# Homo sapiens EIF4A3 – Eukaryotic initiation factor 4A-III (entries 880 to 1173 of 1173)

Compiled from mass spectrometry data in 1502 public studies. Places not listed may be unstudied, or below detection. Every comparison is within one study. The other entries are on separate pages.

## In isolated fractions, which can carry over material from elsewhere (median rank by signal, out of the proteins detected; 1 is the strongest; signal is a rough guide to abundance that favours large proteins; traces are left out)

HEK293 cells, polysome fractions 9-10 — no. 130 of 2900 (1 study)
NCI-H358 cells in decellularized lung scaffold, extracellular matrix extract (Homo sapiens with Rattus norvegicus) — no. 130 of 3000 (1 study)
RPE1 cells, chromatin — no. 170 of 4600 (1 study)
keratinocytes, integrin adhesion complexes — no. 94 of 1500 (1 study)
HEK293 cells, nucleoplasm — no. 150 of 3700 (2 studies, 150 to 160)
MOLM-13 cells, mitochondria — no. 110 of 2100 (1 study)
HIPEC cells, extracellular vesicles (Homo sapiens with Human betaherpesvirus 5) — no. 120 of 2300 (1 study)
HIPEC cells, extracellular vesicles — no. 120 of 2200 (1 study)
MDA-MB-231 cells, nucleus — no. 180 of 4600 (1 study)
HAP1 cells, nucleus — no. 130 of 2400 (1 study)
kidney organoids, extracellular matrix — no. 170 of 3500 (1 study)
BEAS-2B cells, nucleus — no. 170 of 3600 (1 study)
primary NK cells, extracellular vesicles — no. 120 of 1700 (1 study)
mammary epithelial cells, ribosomes — no. 87 of 880 (1 study)
HEK293 cells, polysome fractions 11-20 — no. 140 of 2300 (1 study)
iPSC-derived cardiac fibroblast matrix, decellularized extracellular matrix — no. 250 of 5700 (1 study)
HEK293F cells, sucrose cushion pellet — no. 160 of 2000 (1 study)
fibroblasts, nucleus (Homo sapiens with Murine respirovirus) — no. 290 of 6600 (1 study)
fibroblasts, nucleus — no. 290 of 6600 (1 study)
IMR-90 cells, insoluble fraction — no. 310 of 7300 (1 study)
RPE1 cells, DNA-protein cross-links — no. 180 of 2200 (1 study)
HEK293F cells, cytoplasm — no. 290 of 5700 (1 study)
HCT116 cells, nucleus — no. 220 of 3100 (4 studies, 72 to 300)
JEG-3 cells, extracellular vesicles (Homo sapiens with Zika virus) — no. 160 of 1600 (1 study)
A549 cells, nucleus — no. 160 of 1500 (1 study)
16HBE14o- cells, extracellular vesicles — no. 120 of 830 (1 study)
engineered vascular tissue, ECM-enriched extract (guanidine) — no. 380 of 7800 (1 study)
HCT116 cells, extracellular vesicles — no. 190 of 1800 (1 study)
Expi293F cells, ribosomes — no. 93 of 410 (1 study)
MIHA cells, extracellular vesicles — no. 200 of 1800 (1 study)
NGP cells, plasma membrane — no. 360 of 5500 (1 study)
LAPC-4 cells, extracellular vesicles — no. 380 of 5600 (1 study)
fetal cortex cerebroids, soluble ECM fraction — no. 270 of 2800 (1 study)
DiFi cells, extracellular nanoparticles — no. 190 of 1300 (1 study)
Huh7 cells, nucleus — no. 340 of 4200 (1 study)
kidney organoids, cellular fraction — no. 340 of 4100 (1 study)
iPSC-derived cortical neurons, insoluble fraction — no. 310 of 3200 (1 study)
MEG-01 cells, secretome — no. 270 of 2300 (1 study)
breast cancer bone metastatic cells, Dact1 condensates — no. 180 of 1100 (1 study)
virions (Zaire ebolavirus with Homo sapiens) — no. 320 of 3300 (1 study)
myoblasts, membranes — no. 310 of 3000 (1 study)
MRC-5 cells, membranes — no. 300 of 2800 (1 study)
HCC4018 cells, culture medium — no. 220 of 1500 (1 study)
HEK293T cells, FUS droplets — no. 280 of 2400 (1 study)
pancreatic cancer cell lines, cell surface — no. 350 of 3600 (1 study)
MHCC97L cells, extracellular vesicles — no. 230 of 1500 (1 study)
K562 cells, lysosomes — no. 360 of 3700 (1 study)
K562 cells, NP-40-soluble fraction — no. 440 of 5400 (1 study)
16HBE14o- cells, microvesicles — no. 370 of 3800 (1 study)
HEK293T cells, culture medium — no. 240 of 1600 (1 study)
BEAS-2B cells, cytoplasm — no. 390 of 3800 (1 study)
Huh7 cells, polysomes — no. 210 of 1100 (1 study)
HBEC34-KT cells, culture medium — no. 460 of 5000 (1 study)
MCF7 cells, nucleus — no. 210 of 980 (1 study)
NCCIT cells, membranes — no. 390 of 3400 (1 study)
fetal cortex cerebroids, cellular CHAPS-soluble fraction — no. 350 of 2700 (1 study)
KE-37 cells, centrosomes — no. 370 of 3000 (1 study)
Jurkat cells, extracellular vesicles — no. 380 of 3100 (2 studies, 170 to 580)
kidney tubulointerstitium, extracellular matrix-enriched fraction — no. 270 of 1500 (1 study)
MIA PaCa-2 cells, membranes — no. 330 of 2300 (1 study)
NCI-H2081 cells, culture medium — no. 260 of 1400 (1 study)
SW480 cells, extracellular vesicles — no. 320 of 2000 (1 study)
SK-BR-3 cells, membranes — no. 360 of 2500 (1 study)
HEK293F cells, cytosol — no. 400 of 2900 (1 study)
HCT116 cells, cytoplasm — no. 410 of 3000 (2 studies, 320 to 500)
brain microvascular endothelial cells, extracellular vesicles — no. 360 of 2200 (2 studies, 340 to 370)
PNT2 cells, membranes — no. 420 of 3000 (1 study)
retina, extracellular vesicles — no. 280 of 1300 (1 study)
HEK293 cells, cytosol — no. 360 of 2200 (2 studies, 180 to 540)
HD-MB03 cells, nucleus — no. 360 of 2200 (1 study)
MDA-MB-231 cells, extracellular vesicles — no. 330 of 1800 (3 studies, 210 to 600)
glioblastoma cells, mitochondria-associated membranes — no. 680 of 7500 (1 study)
HEK293 cells, nucleus — no. 280 of 1200 (1 study)
HL-60 cells, nucleus — no. 320 of 1600 (2 studies, 310 to 330)
HCT116 cells, nucleoli — no. 250 of 970 (1 study)
PC-3 cells, membranes — no. 550 of 4600 (1 study)
RPE-1 cells, cell-derived extracellular matrix — no. 290 of 1200 (1 study)
LoVo cells, extracellular vesicles — no. 370 of 2000 (1 study)
C-33 A cells, cytoplasm — no. 400 of 2300 (1 study)
MHCCLM3 cells, extracellular vesicles — no. 320 of 1500 (1 study)
fibroblasts, organelles — no. 700 of 6700 (1 study)
MM.1S cells, cell surface — no. 470 of 2900 (1 study)
cerebral cortex, microvessels — no. 690 of 6100 (1 study)
ARH-77 cells, cell surface — no. 450 of 2500 (1 study)
engineered vascular tissue, soluble extract — no. 820 of 8100 (1 study)
HEK293 cells, soluble fraction — no. 600 of 4300 (1 study)
U937 cells, culture medium — no. 420 of 2100 (1 study)
metastatic melanoma tissue, extracellular vesicles — no. 730 of 6000 (1 study)
H1703 cells, culture medium — no. 310 of 1100 (1 study)
AC16 cells, extracellular vesicles — no. 430 of 2000 (1 study)
COLO 205 cells, extracellular vesicles — no. 440 of 2100 (1 study)
nasal epithelial cells, mucus — no. 600 of 4000 (1 study)
fibroblasts, organelles (Homo sapiens with Murine respirovirus) — no. 790 of 6700 (1 study)
THP-1 cells, culture medium — no. 430 of 2000 (1 study)
bronchial epithelial cells, mucus — no. 620 of 4000 (1 study)
PC-3 cells, extracellular vesicles — no. 590 of 3600 (1 study)
BV-173 cells, cell surface — no. 510 of 2500 (1 study)
fetal cortex cerebroids, insoluble extracellular matrix fraction — no. 510 of 2500 (1 study)
SH-SY5Y cells, extracellular neuromelanin-like granules — no. 450 of 1900 (1 study)
SiHa cells, cytoplasm — no. 480 of 2200 (1 study)
AMO-1 cells, cell surface — no. 530 of 2600 (3 studies, 460 to 770)
HCT116 cells, membranes — no. 580 of 3100 (2 studies, 530 to 630)
Expi293F cells, extracellular vesicles — no. 570 of 2900 (1 study)
HEK293F cells, microsomes — no. 630 of 3500 (1 study)
RKO cells, culture medium — no. 500 of 2200 (1 study)
vascular smooth muscle cells, extracellular vesicles — no. 670 of 3900 (1 study)
MCF-7 cells, extracellular vesicles — no. 540 of 2400 (2 studies, 470 to 610)
SH-SY5Y cells, cell surface — no. 530 of 2300 (1 study)
AGS cells, extracellular vesicles (Homo sapiens with Helicobacter pylori) — no. 450 of 1600 (1 study)
HEK293T cells, extracellular vesicles — no. 520 of 2100 (3 studies, 390 to 1100)
HEK293 cells, mitochondria — no. 960 of 6900 (3 studies, 590 to 1800)
myeloma plasma cells, cell surface — no. 520 of 2000 (1 study)
KG-1a cells, SMA-resistant membranes — no. 600 of 2700 (1 study)
retina, RIPA buffer extract — no. 790 of 4600 (1 study)
SH-SY5Y cells, plasma membrane — no. 800 of 4600 (1 study)
virions (Human betaherpesvirus 5 with Homo sapiens) — no. 510 of 1800 (1 study)
HCT116 cells, culture medium — no. 580 of 2400 (1 study)
ASC52telo cells, extracellular vesicles — no. 740 of 3700 (1 study)
HEK293 cells, exported nanoparticle-condensate complexes — no. 620 of 2500 (1 study)
NLF cells, plasma membrane — no. 810 of 4300 (1 study)
16HBE14o- cells, microvesicles (Homo sapiens with Mycobacteroides abscessus) — no. 840 of 4500 (1 study)
MDA-MB-231 cells, sheddome supernatant — no. 560 of 2100 (1 study)
MDA-MB-231 cells, cytosol — no. 810 of 4200 (1 study)
HT-29 cells, extracellular vesicles — no. 610 of 2300 (1 study)
pancreatic cancer cell lines, culture medium — no. 820 of 4100 (1 study)
MIA PaCa-2 cells, culture medium — no. 650 of 2600 (2 studies, 550 to 750)
liver, low-speed pellet — no. 780 of 3600 (1 study)
HUVEC, culture medium — no. 740 of 3100 (1 study)
LNCaP cells, extracellular vesicles — no. 820 of 3800 (1 study)
PANC-1 cells, extracellular vesicles — no. 670 of 2500 (1 study)
HEK293T cells, lysosomes — no. 700 of 2700 (1 study)
RPMI 8226 cells, cell surface — no. 790 of 3400 (1 study)
KM12L4a cells, culture medium — no. 710 of 2700 (1 study)
fibroblasts, cytosol (Homo sapiens with Murine respirovirus) — no. 1100 of 5900 (1 study)
breast adipose tissue, extracellular vesicles — no. 660 of 2300 (1 study)
L363 cells, cell surface — no. 750 of 3000 (1 study)
neuroblastoma xenograft, plasma membrane — no. 940 of 4500 (1 study)
IMR-90 cells, soluble fraction — no. 1200 of 7100 (1 study)
fibroblasts, cytosol — no. 1100 of 6100 (1 study)
SHEP21N cells, membranes — no. 820 of 3200 (1 study)
SK-N-BE(2)-C cells, plasma membrane — no. 1000 of 4900 (1 study)
U2OS cells, microtubule-enriched residue — no. 780 of 2800 (1 study)
IMR-5 cells, plasma membrane — no. 1000 of 4500 (1 study)
lung cancer cell lines, culture medium — no. 970 of 4100 (1 study)
RS4;11 cells, cell surface — no. 780 of 2600 (1 study)
P493-6 cells, membranes — no. 800 of 2700 (1 study)
retina, lysis buffer extract — no. 1000 of 4400 (1 study)
colorectal cancer cell lines, culture medium — no. 1100 of 4100 (1 study)
SW480 cells, culture medium — no. 1000 of 3700 (2 studies, 580 to 1500)
SK-N-AS cells, plasma membrane — no. 1100 of 4400 (1 study)
Huh7 cells, cytoplasm — no. 1300 of 5700 (1 study)
foreskin fibroblasts, cytoplasm — no. 1400 of 5900 (1 study)
NB-EBC1 cells, plasma membrane — no. 1400 of 5000 (1 study)
LS1034 cells, culture medium — no. 1600 of 5700 (1 study)

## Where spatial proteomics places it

nucleus — U2OS cells, NCI-H1568 cells, NCI-H2009 cells, MRC-5 cells, fibroblasts, liver, HEK293 cells, SGBS adipocytes, SGBS preadipocytes, THP-1 cells, CFBE41o- cells

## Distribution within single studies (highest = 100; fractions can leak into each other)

HCC2157 cells 100, HCC1599 cells 78, MDA-MB-453 cells 78, MDA-MB-468 cells 69, down to BT-549 cells 52
RKO cells 100, induced pluripotent stem cells 95, HT-29 cells 53
BV-173 cells cell surface 100, RS4;11 cells cell surface 79, SUP-B15 cells cell surface 55, KOPN-8 cells cell surface 55, down to TOM-1 cells cell surface 33
Kasumi-1 cells 100, THP-1 cells 86, HL-60 cells 84, KG-1 cells 77, down to MM1 cells 37
2102Ep cells 100, embryonic stem cells 92, foreskin fibroblasts 39
SK-BR-3 cells membranes 100, PNT2 cells membranes 90, Caco-2 cells membranes 27
induced pluripotent stem cells 100, iPSC-derived endothelial cells 26, HUVEC 25
fractions of trophectoderm stem cells: whole 100, nanovesicles 11
stromal vascular fraction 100, white adipose tissue 31, adipocytes 20
HCT116 cells 100, HEK293T cells 81, U2OS cells 52, RPE1 cells 41
H929 cells extracellular vesicles 100, MM.1S cells extracellular vesicles 22, U266 cells extracellular vesicles 14
SW1990 cells 100, HPAC cells 84, MIA PaCa-2 cells 62, Panc 10.05 cells 61, down to AsPC-1 cells 41
PANC-1 cells 100, PANC-1 and stellate cell co-culture 91
PANC-1 cells 100, PANC-1 and stellate cell co-culture 99
fractions of neural stem cells: nucleus 100, whole 36, cytosol 28
fractions of HEK293T cells: microsomes 100, whole 63, REEP5-positive ER membrane vesicles 39
fractions of HEK293T cells: microsomes 100, whole 46, SEC61b-positive ER membrane vesicles 37
fractions of MDA-MB-231 cells: small extracellular vesicles 100, blebbisomes 27, large extracellular vesicles 19, motile vesicles 18

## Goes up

CR-1-31-B (10 nM, 36 h) vs DMSO — human A375 melanoma cells — 1.5-fold (n=4)
CHIR99021 vs untreated — concentrated conditioned medium of human bone marrow-derived multipotent stromal cells cultured in serum-free medium — 1.5-fold (n=4)
CHIR99021 plus IFN-gamma vs untreated — concentrated conditioned medium of human bone marrow-derived multipotent stromal cells cultured in serum-free medium — 1.6-fold (n=4)
triple-negative breast tumor vs matched adjacent non-tumor tissue — surgically resected breast tissue from patients with triple-negative breast cancer — 1.5-fold (n=9)
RS-35d (20 µM, 24 h) vs DMSO vehicle — human BxPC-3 pancreatic ductal adenocarcinoma cells — 1.5-fold (n=3)
colon tumour vs non-tumour mucosa — extracellular vesicles isolated from the interstitium of human colon tissue — 2.2-fold (n=10)
colorectal adenocarcinoma vs matched benign colonic mucosa — colorectal adenocarcinoma tissue of colorectal cancer patients vs colonic mucosa of colorectal cancer patients — 1.5-fold (n=15)
MG132 vs DMSO in cysteine-free medium — human HEK293T cells — 2.3-fold (n=4)
MLN4924 vs DMSO in cysteine-free medium — human HEK293T cells — 1.7-fold (n=4)
HNF4A DNA-binding domain deletion vs wild type, at day 16 — immature hepatocytes (day 16 of differentiation) derived from human embryonic stem cells — 1.6-fold (n=4)
poliovirus (4 h) vs mock — polysomes isolated from human Huh7 cells — 1.7-fold (n=3)
iPSC 201B7 vs parental dermal fibroblasts — human induced pluripotent stem cells 201B7 vs human dermal fibroblasts HDF1388 in culture — 2.5-fold (n=3)
aneurysm tissue without thrombus vs control aorta — infrarenal abdominal aorta tissue from human adults — 3-fold (n=5)
JC polyomavirus infection (day 14) vs mock infection — small extracellular vesicles from the supernatant of human iPSC-derived astrocytes — 11-fold (n=4)
JC polyomavirus infection (day 28) vs mock infection — small extracellular vesicles from the supernatant of human iPSC-derived astrocytes — 16-fold (n=4)
day 3 vs day 0 of doxycycline-induced NGN3 differentiation — human NGN3-inducible iPSC-derived neurons (NGN3m line) differentiated in culture — 1.6-fold (n=3)
day 5 vs day 0 of doxycycline-induced NGN3 differentiation — human NGN3-inducible iPSC-derived neurons (NGN3m line) differentiated in culture — 1.7-fold (n=3)
hepatocellular carcinoma tumor vs adjacent non-tumor tissue — liver tissue from patients with hepatocellular carcinoma — 1.6-fold (n=124)
fibrotic uninvolved airways vs non-fibrotic control airways — airway cells laser-microdissected from human lung tissue sections — 1.7-fold (n=6)
large cell neuroendocrine carcinoma vs adenocarcinoma — early-stage non-small cell lung cancer tumours — 1.3-fold (n=10)
100 nM crenolanib vs DMSO control — extracellular vesicles secreted by human MOLM-14 acute myeloid leukemia cells — 1.4-fold (n=3)
10 nM crenolanib plus 50 nM HPI-1 vs DMSO control — extracellular vesicles secreted by human MOLM-14 acute myeloid leukemia cells — 1.3-fold (n=3)
pancreatoblastoma vs normal — formalin-fixed paraffin-embedded pancreas tissue from people — 1.6-fold (n=9)
lesional vs normally looking skin of psoriasis patients — skin biopsies of human volunteers and psoriasis patients — 2.1-fold (n=5)
7 days after wounding vs 1 day after wounding — full-thickness skin biopsies from leg wounds of healthy older adults — 1.4-fold (n=14)
SW620 vs SW480 cells — human SW620 colorectal adenocarcinoma cells vs human SW480 colorectal adenocarcinoma cells — 1.3-fold (n=3)
semantic dementia vs non-demented controls — laser-microdissected grey matter of temporal cortex from human post-mortem brain — 1.7-fold (n=22)
TNF plus Smac mimetic plus IDN-6556 (7 h) vs untreated — culture supernatant of human U937 cells — 2.2-fold (n=4)

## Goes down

bone marrow (immature) reticulocytes vs circulating reticulocytes — human bone marrow reticulocytes vs human circulating reticulocytes isolated from peripheral blood — 2.9-fold (n=4)
day 120 vs day 0 of differentiation — human cerebral organoids derived from stem cells — 1.3-fold (n=4)
conversion into adipocyte-like cells vs non-converted fibroblasts — normal human dermal fibroblasts cultured in vitro — 3.1-fold (n=6)
Httex1 72Q-GFP vs GFP alone — urea-soluble insoluble fraction of human HEK293 cells transfected with huntingtin exon 1 constructs — 1.5-fold (n=3)
day 12 of hepatogenic differentiation vs day 0 undifferentiated — human induced pluripotent stem cells undergoing hepatogenic differentiation — 2.5-fold (n=4)
day 12 of HC3X differentiation vs day 0 undifferentiated — human induced pluripotent stem cells undergoing hepatogenic differentiation — 3.1-fold (n=4)
day 20 of HC3X differentiation vs day 0 undifferentiated — human induced pluripotent stem cells undergoing hepatogenic differentiation — 3.5-fold (n=4)
25 µM mitragynine (24 h) vs DMSO vehicle — human HT-29 colorectal adenocarcinoma cells — 1.7-fold (n=5)
ionizing radiation-induced senescence vs proliferating cells — human hTERT RPE-1 retinal pigment epithelial cells — 2.5-fold (n=4)
day 7 vs day 0 of differentiation — human imBMEP-A immortalized bone marrow erythroid progenitor cells — 1.6-fold (n=8)
induced hepatocytes vs iPSCs, both control — induced hepatocytes differentiated from human iPSCs in culture vs human induced pluripotent stem cells — 1.5-fold (n=5)
Ngn2-induced neurons (18 days) vs hiPSCs — human hiPSC-derived Ngn2-induced neurons vs human hiPSCs — 1.5-fold (n=2)
9 days of differentiation vs undifferentiated iPSCs — human iPSC-derived NGN2-induced glial-free excitatory neurons (igNeurons) differentiated from iPSCs — 1.9-fold (n=3)
day 40 neurons vs undifferentiated iPSCs — human iPSC-derived NGN2-induced glial-free excitatory neurons (igNeurons) differentiated from iPSCs — 4.3-fold (n=3)
day 60 vs day 5 of maturation, cTnC D65A mutant — human iPSC-derived cardiomyocytes — 1.8-fold (n=3)
iPSC-derived endothelial cells (day 21) vs undifferentiated iPSCs — human iPSC-derived endothelial cells vs human induced pluripotent stem cells — 3.2-fold (n=3)
day 11 of differentiation vs day 0 iPSCs — human Ff-I01 iPSCs differentiated into hepatocyte-like cells in 2D culture — 1.4-fold (n=3)
day 13 of differentiation vs day 0 iPSCs — human Ff-I01 iPSCs differentiated into hepatocyte-like cells in 2D culture — 1.5-fold (n=3)
day 17 of differentiation vs day 0 iPSCs — human Ff-I01 iPSCs differentiated into hepatocyte-like cells in 2D culture — 1.7-fold (n=2)
day 21 of differentiation vs day 0 iPSCs — human Ff-I01 iPSCs differentiated into hepatocyte-like cells in 2D culture — 1.9-fold (n=3)
chronic BRAF-inhibitor resistant vs parental, both DMSO-treated — human K029A melanoma cells — 1.5-fold (n=3)
lymphocyte-rich hepatocellular carcinoma vs adjacent normal tissue — formalin-fixed paraffin-embedded liver tissue from patients with hepatocellular carcinoma — 2.2-fold (n=13)
day 15 of differentiation vs day 0, wild type — human LUHMES cells differentiated towards neurons in culture — 1.8-fold (n=3)
CL1-5 cell line vs CL1-0 cell line — membrane proteins from human lung adenocarcinoma cell lines — 1.8-fold (n=3)
M1 macrophages vs monocytes — monocyte-derived myeloid cells from healthy human blood donors vs monocytes from healthy human blood donors — 2-fold (n=3)
M2 macrophages vs monocytes — monocyte-derived myeloid cells from healthy human blood donors vs monocytes from healthy human blood donors — 2-fold (n=3)
palbociclib (7 days) vs DMSO, in serum-containing medium — human MDA-MB-231 breast cancer cells — 2.5-fold (n=2)
palbociclib (7 days) vs DMSO, serum-free medium for the last 24 h — human MDA-MB-231 breast cancer cells — 2-fold (n=3)
palbociclib (7 days) vs DMSO — serum-free culture medium of human MDA-MB-231 breast cancer cells — 1.6-fold (n=3)
radioresistant vs parental (radiosensitive) — human MDA-MB-231 triple-negative breast cancer cells — 1.7-fold (n=3)
baicalein vs control, both stimulated with TGF-β1 — human MRC-5 lung fibroblast cells — 1.5-fold (n=3)
MEK inhibitor (72 h) vs DMSO — human high-grade serous ovarian cancer cells — 1.5-fold (n=3)
day 3 vs day 0 of neuronal induction, 2D culture — human ReNcell neural stem cells differentiated into neurons — 1.4-fold (n=2)
day 8 vs day 0 of neuronal induction, 2D culture — human ReNcell neural stem cells differentiated into neurons — 1.5-fold (n=2)
day 18 vs day 0 of neuronal induction, 2D culture — human ReNcell neural stem cells differentiated into neurons — 1.6-fold (n=2)
palbociclib alone (enlarged) vs palbociclib plus Torin1 for 6 days — human RPE1 cells arrested in G1 with palbociclib — 1.3-fold (n=3)
differentiation for 10 days vs undifferentiated, wild type — human SH-SY5Y neuroblastoma cells — 1.5-fold (n=3)
TNF plus cycloheximide (4 h) vs before treatment — culture supernatant of human THP-1 cells — 1.5-fold (n=4)
TNF plus cycloheximide (24 h) vs before treatment — culture supernatant of human THP-1 cells — 3.1-fold (n=4)
aging vs control — human WI-38 fibroblast cells — 2.1-fold

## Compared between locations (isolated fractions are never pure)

embryonal carcinoma cells vs foreskin fibroblasts — Homo sapiens — 2.7-fold higher (n=3)
primary adipocytes vs stromal vascular fraction — Homo sapiens — 4.8-fold lower (n=7)
blood outgrowth endothelial cells vs umbilical vein endothelial cells, both untreated — Homo sapiens — 1.6-fold lower (n=3)
immune-enriched vs tumor-enriched cellular neighborhood — archival FFPE triple-negative breast cancer tissue, laser-microdissected cellular neighborhoods — 1.7-fold lower (n=4)
cancer-associated fibroblasts vs cancer cell lines — Homo sapiens — 1.8-fold lower (n=3)
nucleus vs cytosol, resting cells — Homo sapiens CD4+ T cells — 3-fold higher (n=3)
isolated cerebral vessels vs bulk cortical tissue — cortical brain tissue of healthy adult humans — 10-fold higher (n=4)
nucleus vs cytoplasm in mock-infected cells — Homo sapiens cultured cells — 12-fold higher (n=4)
supermeres vs extracellular vesicle pellet, 2D culture — conditioned medium of human DiFi colorectal cancer cells — 4.5-fold lower (n=3)
supermeres vs extracellular vesicle pellet, 3D culture — conditioned medium of human DiFi colorectal cancer cells — 18-fold lower (n=3)
embryonic stem cells vs foreskin fibroblasts — Homo sapiens — 2.4-fold higher (n=3)
foreskin fibroblasts vs H9 embryonic stem cells — Homo sapiens — 1.4-fold lower (n=3)
foreskin fibroblasts vs HS980 embryonic stem cells — Homo sapiens — 1.6-fold lower (n=3)
nuclear vs cytoplasmic fraction, mock-infected — Homo sapiens foreskin fibroblasts — 23-fold higher (n=3)
nuclear fraction vs cytoplasmic fraction — Homo sapiens HEK293F cells — 4.7-fold higher (n=4)
microsomes vs cell lysate — human HEK293T cells expressing cleavable epitope-tagged REEP5 — 1.5-fold higher (n=3)
microsomes vs cell lysate — human HEK293T cells expressing cleavable epitope-tagged SEC61b — 2.1-fold higher (n=3)
HT-29 cells vs iPSCs — Homo sapiens — 1.8-fold lower (n=3)
HUVECs vs iPSCs — Homo sapiens — 3.8-fold lower (n=3)
neurites vs somata, wild-type ZNF804A — Homo sapiens iPSC-derived cortical neurons — 2.3-fold lower (n=5)
KURAMOCHI vs OVSAHO cells — Homo sapiens — 1.8-fold lower (n=6)
KURAMOCHI vs CAOV3 cells — Homo sapiens — 1.5-fold lower (n=6)
CD44-negative GLAST-negative oligodendrocyte-like cells vs CD44-positive GLAST-positive astrocyte-like cells — sorted cells of the IDH1-mutant astrocytoma-derived line LGG275 after growth factor withdrawal — 1.7-fold higher (n=3)
low-density vs normal-density neutrophils, both from G-CSF-treated donors — Homo sapiens — 2.1-fold higher (n=6)
MCF-7 vs HEK293 cells — Homo sapiens — 1.9-fold lower (n=3)
MoVes vs small EVs — extracellular vesicles from human MDA-MB-231 breast cancer cells — 5.3-fold lower (n=3)
nucleus vs whole cell input — human neural stem cells — 2.7-fold higher (n=4)
nucleus vs cytosol — human neural stem cells — 3.5-fold higher (n=4)
stroma vs tumor epithelium — Homo sapiens — 3.2-fold lower (n=15)
PC3 vs 22RV1 cells, both vehicle controls in full medium — Homo sapiens — 3.6-fold higher (n=2)
small extracellular vesicles vs cell lysate — human SW480 colorectal cancer cells — quantified only in SW480 lysate (n=3)
small membrane-bound remnants vs cell lysate — human SW480 colorectal cancer cells — 12-fold lower (n=3)
small membrane-bound remnants vs cell lysate — human SW620 colorectal cancer cells — 6.2-fold lower (n=3)
extruded nanovesicles vs whole cell lysate — Homo sapiens trophectoderm stem cells — 10-fold lower (n=5)
whole adipose tissue vs stromal vascular fraction — Homo sapiens — 2.8-fold lower (n=7)

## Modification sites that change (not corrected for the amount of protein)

S10 phosphorylation (P38919): vvDD-IL2 vaccinia virus infection vs mock — human PANC-1 pancreatic carcinoma cells — 1.6-fold higher (n=4)
S12 phosphorylation (P38919): hypoxia and glucose deprivation vs normoxia and glucose-replete — human 5637 bladder cancer cells — 3.6-fold lower (n=3)
S12 phosphorylation (P38919): 30 min anti-IgM stimulation vs unstimulated, both with DMSO solvent — human BL-2 Burkitt lymphoma cells — 1.9-fold lower (n=2)
S12 phosphorylation (P38919): Salmonella infection (2 h) vs uninfected — human HCT116 cells — 1.9-fold lower (n=3)
S12 phosphorylation (P38919): activation for 6 h vs unstimulated — human Jurkat T cells — 2.4-fold higher (n=3)
S12 phosphorylation (P38919): activation for 18 h vs unstimulated — human Jurkat T cells — 2.2-fold higher (n=3)
S12 phosphorylation (P38919): MRTX1257 (24 h) vs DMSO — human MIA PaCa-2 pancreatic cancer cells — 1.8-fold lower (n=4)
S12 phosphorylation (P38919): cisplatin for 24 h vs untreated, V5 control cells — human OVCAR5 ovarian cancer cells — 1.6-fold lower (n=4)
S12 phosphorylation (P38919): cisplatin for 24 h vs untreated, V5-CT45 cells — human OVCAR5 ovarian cancer cells — 1.9-fold lower (n=4)
S12 phosphorylation (P38919): DYRK1B-SFB overexpression (doxycycline, 36 h) vs DYRK1B control line — human RPE1 epithelial cells — 1.4-fold higher (n=2)
S12 phosphorylation (P38919): 4 days vs 0 min of differentiation — human pluripotent stem cells differentiating into cerebral organoids — 1.5-fold lower (n=4)
S12 phosphorylation (P38919): 8 days vs 0 min of differentiation — human pluripotent stem cells differentiating into cerebral organoids — 1.7-fold lower (n=4)
S12 phosphorylation (P38919): MRTX1257 (72 h) vs DMSO — human SW837 colorectal cancer cells — 1.4-fold lower (n=4)
S12 phosphorylation (P38919): 10 µM ALGERNON (72 h) vs untreated — human U251 glioblastoma cells — 2-fold higher (n=4)
T163 phosphorylation (P38919): okadaic acid vs untreated — human retinal pigment epithelial cells — 1.4-fold lower (n=3)
T163 phosphorylation (P38919): DYRK1A(WT)-SFB overexpression vs parental — human RPE-1 retinal pigment epithelial cells — 2.4-fold lower (n=4)
T163 phosphorylation (P38919): kinase-dead DYRK1A(K188R)-SFB vs wild-type DYRK1A-SFB overexpression — human RPE-1 retinal pigment epithelial cells — 2.2-fold higher (n=4)
Y202 phosphorylation (P38919): imatinib-resistant ImR vs parental K562, both drug-free — human K562 chronic myeloid leukemia cells and their imatinib-resistant derivative ImR — 4.5-fold higher (n=4)